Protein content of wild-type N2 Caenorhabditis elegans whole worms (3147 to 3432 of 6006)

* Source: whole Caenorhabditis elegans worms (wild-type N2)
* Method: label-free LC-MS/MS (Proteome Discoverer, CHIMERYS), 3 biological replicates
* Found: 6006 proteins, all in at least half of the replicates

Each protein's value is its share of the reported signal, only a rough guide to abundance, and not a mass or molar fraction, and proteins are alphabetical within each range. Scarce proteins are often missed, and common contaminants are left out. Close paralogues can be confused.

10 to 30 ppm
* 2O16 – 2O16
* algn-2 – Alpha-1,3/1,6-mannosyltransferase ALG2
* apb-3 – AP-3 complex subunit beta
* ash-2 – B30.2/SPRY domain-containing protein
* B0272.4 – Uncharacterized protein B0272.4
* B0280.9 – U3 small nucleolar RNA-associated protein 18 homolog
* B0303.7 – SH3 domain-containing protein
* C01H6.8 – Sensitive to high expression protein 9, mitochondrial
* C05C8.7 – mannose-6-phosphate isomerase
* C06E1.9 – Uncharacterized protein C06E1.9
* C10B5.3 – Uncharacterized protein
* C15F1.1 – ShKT domain-containing protein
* C18F10.7 – Ankyrin_rpt-contain_dom domain-containing protein
* C26C6.9 – GOLD domain-containing protein
* C27F2.10 – PCI domain-containing protein 2 homolog
* C35D10.5 – Ubiq_cyt_C_chap domain-containing protein
* C49A9.9 – FHA domain-containing protein
* C51E3.6 – Solute carrier family 23 member 2
* C53D6.7 – Galectin
* C55A6.4 – C-factor
* cccp-1 – CARD domain-containing protein
* ccdc-55 – Nuclear speckle splicing regulatory protein 1 homolog
* cdc-48.3 – ATPase family protein 2 homolog
* cdk-9 – Probable cyclin-dependent kinase 9
* cec-3 – Chromo domain-containing protein cec-3
* ced-7 – ABC transporter ced-7
* CELE_F15B9.10 – TPM_phosphatase domain-containing protein
* CELE_F17H10.2 – MARVEL domain-containing protein
* CELE_F21D5.6 – RNase_H2-Ydr279 domain-containing protein
* CELE_F22D6.2 – AN1-type domain-containing protein
* CELE_F25D1.5 – 3-oxoacyl-[acyl-carrier-protein] reductase
* CELE_F25H8.1 – tRNA methyltransferase 10 homolog A
* CELE_F27C1.2 – Copper transport protein
* CELE_F28B3.10 – Chloride channel protein CLC-d
* CELE_F32D8.5 – Transmembrane protein 70 homolog, mitochondrial
* CELE_F35G2.1 – Sulfhydryl oxidase
* CELE_F39C12.1 – Zinc_ribbon_16 domain-containing protein
* CELE_F40G9.17 – Ankyrin_rpt-contain_dom domain-containing protein
* CELE_F41B4.1 – ZM domain-containing protein
* CELE_F52C12.6 – non-specific serine/threonine protein kinase
* CELE_F53F8.5 – SAM domain-containing protein
* CELE_F53H8.3 – MFS domain-containing protein
* CELE_F54F7.3 – DUF19 domain-containing protein
* CELE_F55C10.5 – Protein phosphatase 1 regulatory subunit 14B
* CELE_F56C9.6 – ZM domain-containing protein
* CELE_H28G03.2 – WW domain-binding protein 11
* CELE_H41C03.3 – Uncharacterized protein
* CELE_K07C5.3 – PARP-type domain-containing protein
* CELE_K07F5.14 – NUC153 domain-containing protein
* CELE_K07F5.15 – Leydig cell tumor 10 kDa protein homolog
* CELE_K08F4.3 – Translocon-associated protein subunit beta
* CELE_M01F1.4 – Transmembrane protein
* CELE_M60.4 – MARVEL domain-containing protein
* CELE_R09F10.1 – Papain family cysteine protease
* CELE_R12C12.9 – Lysosomal cobalamin transporter
* CELE_R13A5.10 – CMP/dCMP-type deaminase domain-containing protein
* CELE_R148.5 – PID domain-containing protein
* CELE_T01C8.2 – PHB domain-containing protein
* CELE_T05G5.5 – Dephospho-CoA kinase 2
* CELE_T09F3.5 – RNase H domain-containing protein
* CELE_T18D3.1 – WD repeat-containing protein 89
* CELE_T20F5.6 – RING-type domain-containing protein
* CELE_T24A6.20 – Acetyltransf_18 domain-containing protein
* CELE_T28D6.7 – START domain-containing protein
* CELE_W02A11.1 – tRNA (adenine(58)-N(1))-methyltransferase catalytic subunit TRMT61A
* CELE_W02B12.1 – Lipase_GDSL domain-containing protein
* CELE_W04B5.3 – Galectin domain-containing protein
* CELE_W09G3.7 – Williams-Beuren syndrome chromosomal region 16 protein
* CELE_Y105E8A.2 – Endoplasmic reticulum lectin 1
* CELE_Y106G6H.8 – Transmembrane protein 256 homolog
* CELE_Y18H1A.4 – Histidine phosphatase family protein
* CELE_Y25C1A.7 – Yip1 domain-containing protein
* CELE_Y38F2AR.3 – Complex I assembly factor TIMMDC1, mitochondrial
* CELE_Y39A1A.22 – Xenotropic and polytropic retrovirus receptor 1
* CELE_Y47D9A.1 – NTP_transferase domain-containing protein
* CELE_Y48B6A.13 – Diphosphomevalonate decarboxylase
* CELE_Y48E1C.4 – SnoaL-like domain-containing protein
* CELE_Y49E10.16 – Lipase_3 domain-containing protein
* CELE_Y52B11A.10 – MI domain-containing protein
* CELE_Y53H1B.2 – Slit-like 3 protein
* CELE_Y54G11A.17 – L51_S25_CI-B8 domain-containing protein
* CELE_Y54G11A.3 – RNA helicase
* CELE_Y58A7A.1 – Copper transport protein
* CELE_Y62H9A.4 – DUF4362 domain-containing protein
* CELE_Y69A2AR.16 – Importin N-terminal domain-containing protein
* CELE_Y71F9AL.12 – UAE_UbL domain-containing protein
* CELE_Y71H2B.5 – Aminotran_5 domain-containing protein
* CELE_Y75B8A.14 – GPN-loop GTPase 3
* CELE_Y76B12C.3 – Sep15_SelM domain-containing protein
* CELE_Y87G2A.19 – LITAF domain-containing protein
* CELE_ZC434.9 – ShKT domain-containing protein
* CELE_ZK418.5 – Transmembrane protein 147
* CELE_ZK742.4 – Oxidored_FMN domain-containing protein
* CELE_ZK813.3 – Secreted protein
* cest-17 – Carboxylic ester hydrolase
* cids-1 – CID domain-containing protein 1
* ckb-4 – Choline Kinase B
* clh-1 – Chloride channel protein
* clk-1 – NADPH-dependent 3-demethoxyubiquinone 3-hydroxylase, mitochondrial
* cnnm-1 – Metal transporter cnnm-1
* cogc-1 – Conserved oligomeric Golgi complex subunit 1
* cogc-3 – Conserved oligomeric Golgi complex subunit 3
* cogc-8 – Conserved oligomeric Golgi complex subunit 8
* col-184 – Col_cuticle_N domain-containing protein
* col-19 – Cuticle collagen 19
* crml-1 – Carm_PH domain-containing protein
* cth-1 – cystathionine gamma-lyase
* cua-1 – P-type Cu(+) transporter
* cyk-3 – Ubiquitin carboxyl-terminal hydrolase cyk-3
* cyp-33a1 – CYtochrome P450 family
* dhps-1 – Deoxyhypusine synthase
* dhs-19 – DeHydrogenases, Short chain
* dhs-20 – DeHydrogenases, Short chain
* dhs-26 – DeHydrogenases, Short chain
* dnbp-1 – SH3 domain-containing protein
* dnc-4 – DyNactin Complex component
* dnj-14 – J domain-containing protein
* dod-18 – Downstream Of DAF-16 (Regulated by DAF-16)
* dpf-2 – Dipeptidyl peptidase family member 2
* ech-8 – Enoyl-CoA Hydratase
* egal-1 – Egalitarian protein homolog
* egg-1 – LDL receptor repeat-containing protein egg-1
* ehbp-1 – EH (Eps-15-homology) domain Binding Protein family
* eif-2bbeta – Eukaryotic Initiation Factor
* eif-2d – SUI1 domain-containing protein
* elo-3 – Putative fatty acid elongase 3
* emb-9 – Collagen alpha-1(IV) chain
* ensa-1 – ENdoSulfine Alpha
* exos-4.2 – RNase_PH domain-containing protein
* F13C5.5 – Uncharacterized protein F13C5.5
* F42H10.6 – Putative esterase F42H10.6
* F46F11.1 – Inositol hexakisphosphate and diphosphoinositol-pentakisphosphate kinase
* F59B2.3 – N-acetylglucosamine-6-phosphate deacetylase
* far-3 – Fatty Acid/Retinol binding protein
* fask-1 – FASt (FAST) Kinase related
* fbxa-54 – F-box domain-containing protein
* fbxa-65 – F-box domain-containing protein
* fecl-1 – FErroChelatase-Like
* fipp-1 – Pre-mRNA 3'-end-processing factor FIP1
* fld-1 – TLC domain-containing protein fld-1
* fmo-4 – Flavin-containing monooxygenase
* frl-1 – FRL (Formin Related gene in Leukocytes) homolog
* gad-1 – Gastrulation defective protein 1
* gex-3 – Membrane-associated protein gex-3
* gly-4 – Polypeptide N-acetylgalactosaminyltransferase 4
* gna-2 – Glucosamine 6-phosphate N-acetyltransferase
* gpx-7 – Glutathione peroxidase
* gst-43 – maleylacetoacetate isomerase
* gtf-2f2 – General transcription factor IIF subunit 2
* gtf-2H4 – General transcription factor IIH subunit 4
* hid-1 – HID-1
* him-14 – MutS protein homolog him-14
* hsp-12.1 – SHSP domain-containing protein
* hsp-16.48 – Heat shock protein Hsp-16.48/Hsp-16.49
* igdb-2 – Ig-like and fibronectin type-III domain-containing protein 2
* ints-11 – Integrator complex subunit 11
* inx-14 – Innexin-14
* jhdm-1 – JmjC domain-containing histone demethylation protein 1
* klp-19 – Kinesin-like protein klp-19
* kmo-1 – Kynurenine 3-monooxygenase
* knl-3 – Kinetochore NuLl
* lact-3 – Beta-lactamase domain-containing protein
* lect-2 – Leukocyte cell-derived chemotaxin-2 homolog
* lgmn-1 – legumain
* lias-1 – Lipoyl synthase, mitochondrial
* lido-9 – LIn-8 Domain containing
* lin-33 – Ras-associating domain-containing protein
* lin-35 – Retinoblastoma-like protein homolog lin-35
* lin-65 – LIN-65L
* lin-7 – Protein lin-7 homolog
* lpr-3 – LiPocalin-Related protein
* M142.8 – Protein-lysine N-methyltransferase M142.8
* max-2 – Serine/threonine-protein kinase max-2
* mdt-17 – Mediator of RNA polymerase II transcription subunit 17
* mec-7 – Tubulin beta-1 chain
* metl-2 – tRNA N(3)-methylcytidine methyltransferase
* miro-1 – Mitochondrial Rho GTPase 1
* mrpl-12 – Mitochondrial Ribosomal Protein, Large
* mrpl-18 – Large ribosomal subunit protein uL18m
* mrpl-20 – Mitochondrial Ribosomal Protein, Large
* mrpl-45 – Large ribosomal subunit protein mL45
* mrps-10 – Small ribosomal subunit protein uS10m
* mrps-6 – Mitochondrial Ribosomal Protein, Small
* msh-2 – DNA_MISMATCH_REPAIR_2 domain-containing protein
* mter-4 – Mitochondrial Transcription tERmination factor homolog
* mtm-3 – Phosphatidylinositol-3,5-bisphosphate 3-phosphatase MTMR3
* mtx-1 – Metaxin-1 homolog
* mut-16 – MUTator
* ncx-3 – Na/Ca eXchangers
* nemp-1 – Nuclear envelope integral membrane protein
* nep-1 – Neprilysin-1
* nkat-1 – Aminotran_1_2 domain-containing protein
* nkcc-1 – Na-K-Cl Cotransporter homolog
* nsun-5 – 26S rRNA (cytosine-C(5))-methyltransferase nsun-5
* nsy-4 – Neuronal SYmmetry
* ntl-11 – CCR4-NOT transcription complex subunit 11
* obr-1 – Oxysterol-binding protein
* ogt-1 – UDP-N-acetylglucosamine--peptide N-acetylglucosaminyltransferase
* orc-3 – ORC (Origin Recognition Complex) subunit
* osm-11 – Notch ligand osm-11
* oxy-4 – Probable cytosolic Fe-S cluster assembly factor oxy-4
* pabp-2 – RRM domain-containing protein
* pafo-1 – RNA polymerase II-associated factor 1 homolog
* parp-1 – Poly [ADP-ribose] polymerase 1
* pars-2 – proline--tRNA ligase
* patr-1 – Protein PAT1 homolog 1
* pcp-4 – Prolyl Carboxy Peptidase like
* pde-12 – Endo/exonuclease/phosphatase domain-containing protein
* pelo-1 – Protein pelota homolog
* perm-1 – PERMeable eggshell
* pes-8 – Patterned Expression Site
* pgp-9 – p-GlycoProtein related
* plk-2 – Serine/threonine-protein kinase plk-2
* pnc-1 – Isochorismatase domain-containing protein
* pole-4 – CBFD_NFYB_HMF domain-containing protein
* ppat-1 – Amidophosphoribosyltransferase
* pph-6 – Serine/threonine-protein phosphatase 6 catalytic subunit
* ppk-1 – PIPK domain-containing protein
* prp-39 – Yeast PRP (Splicing factor) related
* prx-14 – Peroxisomal membrane protein PEX14
* psf-2 – Probable DNA replication complex GINS protein PSF2
* psmd-9 – Probable 26S proteasome non-ATPase regulatory subunit 9
* ptps-1 – Putative 6-pyruvoyl tetrahydrobiopterin synthase
* ptr-24 – SSD domain-containing protein
* puf-3 – PUM-HD domain-containing protein
* pxn-2 – Peroxidasin homolog pxn-2
* pycr-4 – Putative pyrroline-5-carboxylate reductase 4
* R05G6.4 – Nitric oxide synthase-interacting protein homolog
* R09H10.3 – Probable 5-hydroxyisourate hydrolase R09H10.3
* rcan-1 – Calcipressin-like protein
* rer-1 – Protein RER1 homolog
* rfc-4 – Replication factor C subunit 4
* rig-4 – Protein sidekick homolog
* rips-1 – Methyltranfer_dom domain-containing protein
* rnp-8 – RRM domain-containing protein
* rpb-10 – DNA-directed RNA polymerases I, II, and III subunit RPABC5
* rpb-4 – RPOL4c domain-containing protein
* rsa-1 – Serine/threonine-protein phosphatase 2A regulatory subunit rsa-1
* rsd-2 – RSD-2 domain-containing protein
* rtfo-1 – RNA polymerase-associated protein RTF1 homolog
* sdz-24 – OB domain-containing protein
* sftb-6 – Splicing factor 3B subunit 6-like protein
* slc-30a5 – SLC (SoLute Carrier) homolog
* smc-5 – Structural maintenance of chromosomes protein 5
* smg-1 – Serine/threonine-protein kinase smg-1
* smg-6 – PINc domain-containing protein
* smg-8 – Nonsense-mediated mRNA decay factor SMG8
* smr-1 – SMN (Survival of Motor Neuron protein) Related
* snb-1 – Synaptobrevin-1
* snrp-40.1 – WD_REPEATS_REGION domain-containing protein
* spas-1 – Spastin homolog
* spon-1 – Spondin-1
* spr-5 – Lysine-specific histone demethylase 1
* sql-1 – Suppressor of gpa-3QL dye-filling defect
* ssp-35 – MSP domain-containing protein
* sta-1 – Signal transducer and activator of transcription 1
* stc-1 – Heat shock 70 kDa protein 13
* swd-2.2 – WD_REPEATS_REGION domain-containing protein
* T01G9.2 – PHAF1 protein T01G9.2
* T09B9.4 – Uncharacterized protein T09B9.4
* T19C3.4 – Uncharacterized protein T19C3.4
* T27F6.6 – Putative neutral sphingomyelinase
* tag-196 – Cathepsin F
* tbcd-1 – Tubulin-specific chaperone D
* tdpt-1 – 5'-tyrosyl-DNA phosphodiesterase
* tgs-1 – Trimethylguanosine synthase
* tgt-1 – Queuine tRNA-ribosyltransferase catalytic subunit
* tgt-2 – Queuine tRNA-ribosyltransferase accessory subunit 2
* timp-1 – NTR domain-containing protein
* tin-10 – Mitochondrial import inner membrane translocase subunit Tim10
* tre-3 – Trehalase
* ttc-1 – TPR_REGION domain-containing protein
* ttr-36 – TransThyretin-Related family domain
* ttr-46 – Transthyretin-like protein 46
* ttr-47 – TransThyretin-Related family domain
* ubc-12 – NEDD8-conjugating enzyme ubc-12
* ugt-19 – glucuronosyltransferase
* ugt-47 – Putative UDP-glucuronosyltransferase ugt-47
* unc-1 – PHB domain-containing protein
* unc-33 – Protein unc-33
* unc-64 – Syntaxin-1A homolog
* uri-1 – URI (Unconventional prefoldin RPB5 Interactor) homolog
* vps-25 – Vacuolar protein-sorting-associated protein 25
* wdfy-2 – WD repeat and FYVE domain-containing protein 2
* Y48A5A.1 – Protein SHQ1 homolog
* ztf-4 – RRM domain-containing protein